# Mechanosensitive cation channel Tmem63 (Tmem63), Drosophila melanogaster [Q6NP91]

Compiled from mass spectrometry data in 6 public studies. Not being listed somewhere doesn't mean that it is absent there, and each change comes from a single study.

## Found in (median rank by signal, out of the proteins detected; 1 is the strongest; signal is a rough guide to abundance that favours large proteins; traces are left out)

prepupa: #1900 of 6900 (1 study)
midgut: #1200 of 2400 (1 study)
S2R+ cells: #2700 of 4200 (1 study)
larva: #3200 of 5100 (2 studies, 2800 to 3500)
testis: #3500 of 5700 (1 study)

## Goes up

POLγ exonuclease-deficient mtDNA mutator vs tamas wild-type control — fat body of third instar Drosophila melanogaster larvae — 5.8-fold (n=4)

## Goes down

P. entomophila infection (16 h) vs uninfected — dissected guts of adult male Drosophila melanogaster — 1.6-fold (n=5)
P. entomophila infection (16 h) vs uninfected — dissected guts of adult female Drosophila melanogaster — 2.2-fold (n=5)